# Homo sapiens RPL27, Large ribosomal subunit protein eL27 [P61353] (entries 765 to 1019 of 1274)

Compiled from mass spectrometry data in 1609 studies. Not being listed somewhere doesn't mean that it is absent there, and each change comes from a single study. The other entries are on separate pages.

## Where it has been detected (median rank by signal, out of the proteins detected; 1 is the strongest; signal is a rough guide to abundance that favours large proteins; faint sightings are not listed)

- HEK293T cells (Homo sapiens with Human immunodeficiency virus 2): #510 of 810 (1 study)
- follicular fluid: #560 of 980 (1 study)
- SCaBER cells: #1300 of 5400 (1 study)
- blood neutrophils: #1100 of 4000 (7 studies, 510 to 2100)
- osteoblasts: #1500 of 7100 (1 study)
- muscle-tendon tissue: #1000 of 3000 (1 study)
- BEAS-2B cells: #1300 of 5100 (2 studies, 330 to 2300)
- mammary xenograft tumor (Homo sapiens with Mus musculus): #1700 of 8100 (1 study)
- anus: #940 of 2600 (1 study)
- proximal colon: #730 of 1600 (1 study)
- tumor interstitial fluid: #890 of 2200 (1 study)
- seminal vesicle: #800 of 1800 (1 study)
- umbilical cord blood: #880 of 2200 (1 study)
- alveoli: #710 of 1400 (1 study)
- skin dermal-epidermal junction: #580 of 920 (1 study)
- endometrium: #1200 of 4000 (1 study)
- medulloblastoma: #1700 of 7700 (2 studies, 1100 to 2300)
- cerebellum: #1200 of 3700 (4 studies, 720 to 1900)
- urothelial cells (Homo sapiens with BK polyomavirus): #1700 of 7500 (1 study)
- dental pulp: #580 of 870 (1 study)
- RT-112 cells: #990 of 2600 (2 studies, 350 to 1600)
- perirhinal cortex: #1400 of 4900 (1 study)
- white matter: #1200 of 3600 (3 studies, 1100 to 2600)
- intestinal organoids: #680 of 1200 (2 studies, 380 to 980)
- A549-hACE2 cells: #1600 of 6700 (1 study)
- bronchoalveolar lavage fluid: #1100 of 3300 (2 studies, 1100 to 1200)
- substantia nigra: #1400 of 4800 (3 studies, 770 to 1500)
- MDA-MB-231-LM2 cells: #1500 of 5600 (1 study)
- blood: #1200 of 3400 (1 study)
- temporal lobe: #1300 of 3800 (1 study)
- A549-hACE2 cells (Homo sapiens with Severe acute respiratory syndrome coronavirus 2): #1700 of 6700 (1 study)
- testis: #1300 of 3900 (2 studies, 310 to 2200)
- colon mucosa: #1300 of 3700 (4 studies, 530 to 1600)
- skeletal muscle myotubes: #1200 of 3400 (2 studies, 440 to 2000)
- adipocytes: #1300 of 3700 (2 studies, 1100 to 1500)
- 92-1 cells: #1100 of 2900 (1 study)
- uterine fluid: #1000 of 2400 (1 study)
- PANC-1 and stellate cell co-culture: #990 of 2200 (1 study)
- renal proximal tubular epithelial cells: #1800 of 7500 (1 study)
- Tig120 fibroblasts: #1300 of 3500 (1 study)
- renal proximal tubular epithelial cells (Homo sapiens with BK polyomavirus): #1900 of 7500 (1 study)
- adrenal medulla: #1100 of 2400 (1 study)
- prefrontal cortex: #1500 of 5000 (2 studies, 960 to 2100)
- parietal cortex: #1300 of 3700 (1 study)
- naive pluripotent stem cells: #1400 of 4300 (1 study)
- saliva (microbial community with Homo sapiens): #740 of 1100 (1 study)
- iPSC-derived neuronal cells: #1900 of 7600 (1 study)
- dermis: #1100 of 2500 (2 studies, 840 to 1400)
- chorionic villi: #760 of 1100 (2 studies, 520 to 1000)
- cultured adipocytes: #1800 of 6000 (1 study)
- terminal ileum: #890 of 1500 (1 study)
- left atrial appendage: #1100 of 2200 (1 study)
- myospheres: #1100 of 2500 (1 study)
- outer annulus fibrosus: #890 of 1500 (1 study)
- lymphoblastoid cells: #1400 of 3600 (2 studies, 970 to 1800)
- hippocampus: #1500 of 4200 (3 studies, 1000 to 2300)
- MDA-MB-435 cells: #1100 of 2000 (1 study)
- iris: #1300 of 2800 (1 study)
- premotor cortex: #1500 of 3700 (1 study)
- occipital cortex: #1500 of 3800 (1 study)
- HaCaT cells (Homo sapiens with Human alphaherpesvirus 1): #1900 of 5800 (1 study)
- sputum: #1200 of 2200 (2 studies, 630 to 1700)
- dorsolateral prefrontal cortex: #1300 of 2800 (1 study)
- UPMM3 cells: #1400 of 3200 (1 study)
- neutrophils: #1400 of 3000 (4 studies, 1100 to 1600)
- HCA2 fibroblasts: #1200 of 2000 (1 study)
- ocular surface: #1100 of 1600 (1 study)
- SW1990 cells: #2200 of 7000 (1 study)
- bile: #1200 of 2000 (2 studies, 920 to 1500)
- type 1 skeletal muscle fibers: #1200 of 1900 (1 study)
- kidney tubules: #1900 of 5000 (1 study)
- OCI-Ly1 cells: #2400 of 7900 (1 study)
- type 2 skeletal muscle fibers: #1200 of 1900 (1 study)
- SW1710 cells: #1400 of 2500 (1 study)
- pleura: #2000 of 5500 (1 study)
- soleus muscle: #1900 of 4700 (2 studies, 1000 to 2800)
- oocytes: #1200 of 1900 (1 study)
- urine: #1300 of 2300 (1 study)
- frontal cortex: #1800 of 3900 (4 studies, 800 to 2000)
- decidua: #1300 of 1900 (1 study)
- kidney tubulointerstitium: #2400 of 6800 (1 study)
- K029A cells: #2400 of 6600 (1 study)
- HFF cells infected with parasites (Toxoplasma gondii with Homo sapiens): #1900 of 4000 (1 study)
- skin-derived mast cells: #1900 of 4100 (1 study)
- hepatocyte-like cells: #1800 of 3300 (1 study)
- right atrial appendage: #1900 of 3900 (1 study)
- colon submucosa/wall: #1700 of 3000 (1 study)
- UPMM2 cells: #1700 of 3000 (1 study)
- intestine: #1600 of 2600 (1 study)
- mitral valve: #1800 of 3000 (1 study)
- motor cortex: #1900 of 3000 (1 study)
- retinal pigment epithelium: #3000 of 7100 (1 study)
- temporal artery: #2300 of 4200 (1 study)
- iPSC-derived retinal pigment epithelium: #3200 of 7600 (1 study)
- 2-cell embryo: #3000 of 6100 (1 study)
- occipital artery: #2500 of 4200 (1 study)
- pancreatic cancer cell lines: #2400 of 3500 (1 study)
- LM2 cells: #3800 of 7400 (1 study)
- NCI-H929 cells: #5100 of 8500 (1 study)
- JJN-3 cells: #5000 of 8400 (1 study)
- cultured breast cell line: #4700 of 6900 (1 study)

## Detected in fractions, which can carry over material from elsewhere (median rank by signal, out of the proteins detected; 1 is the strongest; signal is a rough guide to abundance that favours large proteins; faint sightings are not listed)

- mammary epithelial cells, ribosomes: #5 of 880 (1 study)
- HEK293T cells, microsomes: #28 of 6400 (1 study)
- Man-13 embryonic stem cells, culture medium: #19 of 2300 (1 study)
- Huh7 cells, polysomes (Homo sapiens with Zika virus): #17 of 960 (1 study)
- U2OS cells, microtubule-enriched residue: #37 of 2800 (1 study)
- Huh7 cells, polysomes (Homo sapiens with Dengue virus): #21 of 880 (1 study)
- HEK293T cells, virus-like particles: #7 of 93 (1 study)
- H1299 cells, nuclear inclusions: #42 of 3300 (1 study)
- AC16 cells, extracellular vesicles: #33 of 2000 (1 study)
- virions (Zaire ebolavirus with Homo sapiens): #45 of 3300 (1 study)
- HEK293 cells, extracellular vesicles: #22 of 770 (1 study)
- HEK293F cells, sucrose cushion pellet: #37 of 2000 (1 study)
- Huh7 cells, polysomes (Homo sapiens with Poliovirus): #28 of 990 (1 study)
- Huh7 cells, polysomes: #30 of 990 (1 study)
- RT4 cells, amyloid fraction: #35 of 1300 (1 study)
- NCI-H358 tumoroids, extracellular matrix extract: #49 of 2500 (1 study)
- MDS-L cells, nucleus: #52 of 2400 (1 study)
- HEK293 cells, Sarkosyl-soluble fraction: #66 of 3300 (1 study)
- BLaER1 cells, chromatin: #87 of 4800 (1 study)
- SK-OV-3 cells, extracellular vesicles: #43 of 1200 (1 study)
- Expi293F cells, ribosomes: #26 of 410 (1 study)
- MDA-MB-231 cells, nucleus: #89 of 4600 (1 study)
- SH-SY5Y cells, plasma membrane: #91 of 4600 (1 study)
- BEAS-2B cells, cytoplasm: #86 of 3800 (1 study)
- HEK293F cells, microsomes: #83 of 3500 (1 study)
- HEK293 cells, polysome fractions 9-10: #78 of 2900 (1 study)
- foreskin fibroblasts, cytoplasm: #110 of 5900 (1 study)
- HEK293 cells, polysome fractions 11-20: #71 of 2300 (1 study)
- engineered vascular tissue, ECM-enriched extract (guanidine): #140 of 7800 (1 study)
- IMR-90 cells, insoluble fraction: #130 of 7300 (1 study)
- HEK293T cells, SDS-insoluble fraction: #26 of 280 (1 study)
- UM-UC-3 cells, extracellular matrix: #40 of 650 (1 study)
- Kelly cells, plasma membrane: #97 of 3400 (1 study)
- J82 cells, extracellular matrix: #35 of 430 (1 study)
- MDA-MB-231 cells, cytosol: #110 of 4200 (1 study)
- trophectoderm stem cells, nanovesicles: #82 of 2100 (1 study)
- IMR-5 cells, plasma membrane: #120 of 4500 (1 study)
- U-87 MG cells, histones: #33 of 320 (1 study)
- foreskin fibroblasts, nucleus: #130 of 4500 (1 study)
- MCF7 cells, cytosol: #59 of 810 (1 study)
- glioblastoma cells, mitochondria-associated membranes: #180 of 7500 (1 study)
- SK-N-BE(2)-C cells, plasma membrane: #150 of 4900 (1 study)
- substantia nigra, neuromelanin granules: #90 of 1800 (1 study)
- NCCIT cells, membranes: #120 of 3400 (1 study)
- SH-SY5Y cells, extracellular neuromelanin-like granules: #98 of 1900 (1 study)
- NLF cells, plasma membrane: #150 of 4300 (1 study)
- K562 cells, extracellular vesicles: #97 of 1700 (2 studies, 82 to 110)
- rhabdomyosarcoma cells, membranes: #160 of 4500 (1 study)
- fibroblasts, ribosomes: #48 of 400 (1 study)
- HL-60 cells, nucleus: #100 of 1900 (1 study)
- HEK293 cells, exported nanoparticle-condensate complexes: #120 of 2500 (1 study)
- KG-1a cells, SMA-resistant membranes: #120 of 2700 (1 study)
- NGP cells, plasma membrane: #180 of 5500 (1 study)
- HAP1 cells, mitochondria: #130 of 2700 (1 study)
- KE-37 cells, centrosomes: #140 of 3000 (1 study)
- SK-N-AS cells, plasma membrane: #170 of 4400 (1 study)
- frontal cortex, sarkosyl-insoluble fraction: #120 of 2100 (1 study)
- U2OS cells, mitochondria-enriched membranes: #160 of 3900 (1 study)
- A549 cells, nucleus: #100 of 1500 (1 study)
- cingulate gyrus, sarkosyl-insoluble fraction: #88 of 1100 (1 study)
- HCT116 cells, nucleoli: #84 of 970 (1 study)
- HEK293F cells, cytosol: #160 of 2900 (1 study)
- kidney organoids, cellular fraction: #190 of 4100 (1 study)
- iPSC-derived cardiac fibroblast matrix, decellularized extracellular matrix: #230 of 5700 (1 study)
- NBL-S cells, plasma membrane: #210 of 4800 (1 study)
- U2OS cells, nucleus: #150 of 2300 (2 studies, 130 to 170)
- vascular smooth muscle cells, extracellular vesicles: #200 of 3900 (1 study)
- activated naive B cells, cytoplasm: #75 of 560 (1 study)
- HEK293 cells, cytosol: #190 of 3500 (1 study)
- 16HBE14o- cells, microvesicles: #200 of 3800 (1 study)
- HEK293T cells, extracellular vesicles: #160 of 2300 (4 studies, 120 to 410)
- endothelial cells, extracellular vesicles: #110 of 1100 (1 study)
- neuroblastoma xenograft, plasma membrane: #220 of 4300 (1 study)
- HEK293 cells, nucleoplasm: #210 of 3700 (2 studies, 170 to 250)
- IGR37 cells, insoluble secretome fraction: #73 of 420 (1 study)
- HEK293F cells, cytoplasm: #280 of 5700 (1 study)
- apoptotic bodies, extracellular vesicles: #170 of 2200 (1 study)
- umbilical vein endothelial cells, mitochondria: #200 of 2900 (1 study)
- THP-1 macrophages, lipid droplets: #150 of 1600 (1 study)
- myoblasts, membranes: #210 of 3000 (1 study)
- T24 cells, extracellular matrix: #110 of 880 (1 study)
- MRC-5 cells, membranes: #200 of 2800 (1 study)
- kidney organoids, extracellular matrix: #230 of 3500 (1 study)
- 786-O cells, extracellular vesicles: #100 of 690 (1 study)
- fibroblasts, mitochondria-enriched membranes: #220 of 3100 (1 study)
- 16HBE14o- cells, microvesicles (Homo sapiens with Mycobacteroides abscessus): #260 of 4500 (1 study)
- HEK293 cells, chromatin: #270 of 4500 (1 study)
- C-33 A cells, cytoplasm: #200 of 2300 (1 study)
- umbilical vein endothelial cells, mitochondria (Homo sapiens with Acinetobacter baumannii): #210 of 2600 (1 study)
- ARPE-19 cells, early endosomes: #210 of 2600 (1 study)
- MCF7 cells, nucleus: #130 of 980 (1 study)
- activated naive B cells, membranes: #72 of 290 (1 study)
- KM12L4a cells, culture medium: #220 of 2700 (1 study)
- SW1353 cells, ribosomes: #83 of 360 (1 study)
- breast cancer bone metastatic cells, Dact1 condensates: #150 of 1100 (1 study)
- K562 cells, mitochondria soluble fraction: #210 of 2200 (1 study)
- metastatic melanoma tissue, extracellular vesicles: #360 of 6000 (1 study)
- engineered vascular tissue, soluble extract: #420 of 8100 (1 study)
- MIA PaCa-2 cells, membranes: #220 of 2300 (1 study)
- lung, insoluble fraction: #170 of 1400 (1 study)
- cerebral cortex, sarkosyl-insoluble fraction: #200 of 1800 (1 study)
- HPDE6-C7 cells, cell-derived extracellular matrix: #110 of 570 (1 study)
- induced pluripotent stem cells, mitochondria-enriched membranes: #270 of 3300 (1 study)
- K562 cells, mitochondria insoluble fraction: #250 of 2700 (1 study)
- brain, extracellular matrix: #170 of 1200 (1 study)
- HaCaT cells, culture medium: #180 of 1300 (1 study)
- HEK293T cells, mitoribosomes: #120 of 580 (1 study)
- BEAS-2B cells, nucleus: #310 of 3600 (1 study)
- HEK293F cells, nucleus: #370 of 5100 (1 study)
- endometrial tumor, extracellular vesicles: #160 of 900 (1 study)
- HT-1197 cells, amyloid fraction: #200 of 1500 (1 study)
- AMO-1 cells, cell surface: #270 of 2600 (3 studies, 220 to 510)
- HAP1 cells, nucleus: #260 of 2400 (1 study)
- iPSC-derived astrocytes, extracellular vesicles (Homo sapiens with JC polyomavirus): #320 of 3600 (1 study)
- KU812 cells, RNA-binding proteome: #200 of 1400 (1 study)
- MM.1S cells, cell surface: #290 of 2900 (1 study)
- liver, microsomes: #330 of 3800 (1 study)
- BEL-1 cells, cell surface: #260 of 2300 (1 study)
- LAPC-4 cells, extracellular vesicles: #410 of 5600 (1 study)
- MOLM-14 cells, extracellular vesicles: #290 of 2800 (1 study)
- 16HBE14o- cells, extracellular vesicles: #160 of 830 (1 study)
- MT-2 cells, culture medium (Homo sapiens with human T-lymphotropic virus 1): #160 of 830 (1 study)
- HEK293T cells, FUS droplets: #270 of 2400 (1 study)
- liver, mitochondria: #120 of 480 (1 study)
- PNT2 cells, membranes: #320 of 3000 (1 study)
- prefrontal cortex, small extracellular vesicles: #130 of 510 (1 study)
- BV-173 cells, cell surface: #300 of 2500 (1 study)
- HCT116 cells, nucleus: #340 of 3100 (4 studies, 180 to 660)
- PLB-985 cells, extracellular vesicles: #240 of 1500 (1 study)
- KOPN-8 cells, cell surface: #280 of 2100 (1 study)
- coronary artery endothelial cells, nucleus: #210 of 1200 (1 study)
- HIPEC cells, extracellular vesicles (Homo sapiens with Human betaherpesvirus 5): #300 of 2300 (1 study)
- U2OS cells, chromatin: #420 of 4400 (2 studies, 71 to 770)
- AGS cells, extracellular vesicles (Homo sapiens with Helicobacter pylori): #260 of 1600 (1 study)
- neuroblastoma tumoroids, culture medium: #220 of 1200 (1 study)
- cardiac progenitor cells, extracellular vesicles: #190 of 880 (1 study)
- pancreatic stellate cells, culture medium: #300 of 2100 (1 study)
- RL95-2 cells, extracellular vesicles: #250 of 1400 (1 study)
- L363 cells, cell surface: #360 of 3000 (1 study)
- PLB-985 cells, extracellular vesicles (Homo sapiens with Aspergillus fumigatus): #260 of 1500 (1 study)
- MEG-01 cells, secretome: #320 of 2300 (1 study)
- myeloma plasma cells, cell surface: #300 of 2000 (1 study)
- HepaRG cells, culture medium: #170 of 640 (1 study)
- AGS cells, extracellular vesicles: #260 of 1400 (1 study)
- OE21 cells, culture medium: #240 of 1200 (1 study)
- pancreatic cancer stem cells, culture medium: #260 of 1400 (1 study)
- HT-29 cells, extracellular vesicles: #330 of 2300 (1 study)
- REH cells, cell surface: #330 of 2300 (1 study)
- HIPEC cells, extracellular vesicles: #330 of 2200 (1 study)
- SK-BR-3 cells, membranes: #350 of 2500 (1 study)
- MDA-MB-231 cells, extracellular vesicles: #320 of 1900 (3 studies, 190 to 510)
- breast fibroblasts, extracellular vesicles: #240 of 1100 (1 study)
- EBV B lymphoblastoid cells, cell surface: #380 of 2700 (1 study)
- MIA PaCa-2 cells, cell surface: #270 of 1300 (1 study)